== yuaE Uncharacterized protein YuaE, Bacillus subtilis [O32078] ==

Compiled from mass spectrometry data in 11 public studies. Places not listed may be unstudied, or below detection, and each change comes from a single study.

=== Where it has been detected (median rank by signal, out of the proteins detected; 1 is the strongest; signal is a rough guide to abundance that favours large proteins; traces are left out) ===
  spores and germinating cells — rank 140 of 1500 (1 study)
  pellicle biofilm — rank 420 of 2500 (1 study)
  cultured cells — rank 440 of 1700 (7 studies, 83 to 630)
  spores — rank 470 of 1300 (1 study)

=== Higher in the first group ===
  subtilin-induced IsaA production (2 h) vs non-induced [crude membrane fraction of Bacillus subtilis 168 carrying pRAG3::isaA grown in LB medium]: quantified only in IsaA induced (n=3)
  3% ethanol (60 min) vs untreated [Bacillus subtilis PY79 wild-type cells]: 8.2× (n=3)
  3% ethanol (60 min) vs untreated, in stressosome deletion strain [Bacillus subtilis PY79 cells with clean deletion of rsbRA-rsbS and all other stressosome components]: 9.7× (n=3)
  3% ethanol (60 min) vs untreated, in rsbRA/rsbS stop-codon strain [Bacillus subtilis PY79 cells with stop codons in rsbRA and rsbS and deletion of other stressosome components]: 10× (n=3)
  transition phase vs late exponential phase, wild type [Bacillus subtilis 168 cells grown in LB]: 2× (n=4)
  transition phase vs late exponential phase, ymcA deletion [Bacillus subtilis 168 cells grown in LB]: 1.9× (n=4)
  transition phase vs late exponential phase, (p)ppGpp0 mutant [Bacillus subtilis 168 cells grown in LB]: 2.1× (n=4)
  transition phase vs late exponential phase, (p)ppGpp0 ymcA double mutant [Bacillus subtilis 168 cells grown in LB]: 2.1× (n=4)
  32 h vs 8 h of biofilm growth [pellicle biofilm of Bacillus subtilis NCIB 3610]: 1.8× (n=3)

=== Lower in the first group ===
  ymcA deletion vs wild type, late exponential phase [Bacillus subtilis 168 cells grown in LB]: 1.6× (n=4)